== Rattus norvegicus Mep1a (Meprin A subunit alpha) ==

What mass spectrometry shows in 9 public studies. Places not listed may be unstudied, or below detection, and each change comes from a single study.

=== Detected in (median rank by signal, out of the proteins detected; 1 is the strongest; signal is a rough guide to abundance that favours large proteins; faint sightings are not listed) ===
- urine	no. 57 of 1900 (1 study)
- intestinal fluid	no. 38 of 480 (1 study)
- kidney	no. 550 of 4000 (6 studies, 230 to 870)
- kidney tubules	no. 1300 of 5900 (1 study)
- glomerulus	no. 2600 of 6200 (1 study)

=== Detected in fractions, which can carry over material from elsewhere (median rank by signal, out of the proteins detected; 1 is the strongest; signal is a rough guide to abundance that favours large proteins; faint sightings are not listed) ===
- urine, extracellular vesicles	no. 32 of 410 (1 study)

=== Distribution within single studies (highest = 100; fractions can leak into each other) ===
- kidney 100

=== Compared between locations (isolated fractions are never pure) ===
- Rattus norvegicus | kidney vs liver | quantified only in kidney (n=3)
- Rattus norvegicus | tubules vs glomeruli, after ex vivo perifusion | 4x higher (n=3)
- Rattus norvegicus | testis vs kidney | quantified only in kidney (n=4)